**prpC, Protein phosphatase PrpC, Bacillus subtilis [O34779]**

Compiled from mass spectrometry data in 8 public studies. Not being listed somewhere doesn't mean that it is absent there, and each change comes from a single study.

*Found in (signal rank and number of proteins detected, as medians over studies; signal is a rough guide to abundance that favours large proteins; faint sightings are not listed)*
- spores and germinating cells	no. 430 of 1500 (1 study)
- pellicle biofilm	no. 930 of 2500 (1 study)
- spores	no. 760 of 1300 (1 study)
- cultured cells	no. 980 of 1700 (5 studies, 900 to 1100)